## Homo sapiens DNA-binding protein RFX2 (RFX2) [P48378]

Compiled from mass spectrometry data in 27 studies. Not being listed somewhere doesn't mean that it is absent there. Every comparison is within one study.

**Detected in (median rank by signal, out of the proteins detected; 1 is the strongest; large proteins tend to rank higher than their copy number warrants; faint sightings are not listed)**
testis [#2200 of 5700 (1 study)]
AML cells [#2600 of 6000 (1 study)]
CD4+ T cells [#3200 of 7700 (1 study)]
medulloblastoma [#3900 of 7200 (1 study)]
glioma stem cells [#4200 of 7000 (1 study)]
ARPE-19 cells [#4600 of 8300 (1 study)]
iPSC-derived cardiomyocytes [#5700 of 11000 (1 study)]
PSN1 cells [#5400 of 8900 (1 study)]
A2780 cells [#5100 of 7300 (1 study)]
MD55A3 cells [#5300 of 7700 (1 study)]
MDA-MB-468 cells [#7100 of 11000 (1 study)]
HCT116 cells [#7200 of 11000 (1 study)]

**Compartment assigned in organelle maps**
mitochondrion (UniProt gives nucleus and cytoplasm) [NCI-H2009 cells]

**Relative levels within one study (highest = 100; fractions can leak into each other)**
P12-ICHIKAWA cells 100, COG-LL-332h cells 77, RPMI-8402 cells 76, MOLT-3 cells 73, down to COG-LL-402h cells 14
fractions of neural stem cells: nucleus 100, whole 31, cytosol 15

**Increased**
H9 human embryonic stem cells differentiating into induced neurons by NGN2 induction; day 2 vs day 0 of neuronal differentiation: 2.6x (n=2)
H9 human embryonic stem cells differentiating into induced neurons by NGN2 induction; day 4 vs day 0 of neuronal differentiation: 3.3x (n=2)
H9 human embryonic stem cells differentiating into induced neurons by NGN2 induction; day 6 vs day 0 of neuronal differentiation: 4.7x (n=2)
H9 human embryonic stem cells differentiating into induced neurons by NGN2 induction; day 8 vs day 0 of neuronal differentiation: 3.8x (n=2); this study has 2 more such comparisons
human ReNcell neural stem cells differentiated into neurons; day 3 vs day 0 of neuronal induction, 2D culture: 2x (n=2)
human ReNcell neural stem cells differentiated into neurons; day 8 vs day 0 of neuronal induction, 2D culture: 1.5x (n=2)
human ReNcell neural stem cells differentiated into neurons; day 3 vs day 0 of neuronal induction, 3D culture: 1.8x (n=2)
human ReNcell neural stem cells differentiated into neurons; day 8 vs day 0 of neuronal induction, 3D culture: 1.5x (n=2)
tissue-engineered human veins; reconditioning with whole blood vs decellularized: 2.3x (n=15)

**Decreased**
human 22Rv1 prostate cancer cells vs human RWPE-1 benign prostate epithelial cells; 22Rv1 prostate cancer cells vs benign RWPE-1 cells, both in MEM: 1.6x (n=3)
human induced pluripotent stem cells 201B7 vs human dermal fibroblasts HDF1388 in culture; iPSC 201B7 vs parental dermal fibroblasts: quantified only in Fibroblasts (n=3)
airway cells laser-microdissected from human lung tissue sections; fibrotic uninvolved airways vs non-fibrotic control airways: 2.2x (n=6)
human NB1 neuroblastoma cells; ALKAL2 with lorlatinib vs ALKAL2 alone, 24 h: 1.4x (n=2)
human PaTu-8902 pancreatic cancer cells; 5 uM brequinar (7 days) vs DMSO: 2x (n=3)
human SH-SY5Y neuroblastoma cells; differentiation for 10 days vs undifferentiated, wild type: 2.8x (n=3)

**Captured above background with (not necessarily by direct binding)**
DNA-bait pull-downs from extracts of human acute leukemia cells; wild-type promoter bait vs mutated promoter bait: quantified only in promoter wild-type (n=4)

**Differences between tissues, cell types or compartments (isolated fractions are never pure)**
laser-microdissected epithelial cells from human fallopian tube lesions and high-grade serous carcinoma; FOXJ1-positive vs FOXJ1-negative epithelium: 6.9x higher (n=25)
human neural stem cells; nucleus vs whole cell input: 3.2x higher (n=4)
human neural stem cells; nucleus vs cytosol: 6.3x higher (n=4)

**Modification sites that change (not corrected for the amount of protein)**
S28 phosphorylation (P48378): human cardiac myocytes (HCM) in culture; 10% serum (10 min) vs untreated: 2.2x higher (n=4)
S38 and/or S39 phosphorylation (P48378): human pluripotent stem cells differentiating into cerebral organoids; 8 days vs 0 min of differentiation: 1.4x lower (n=4)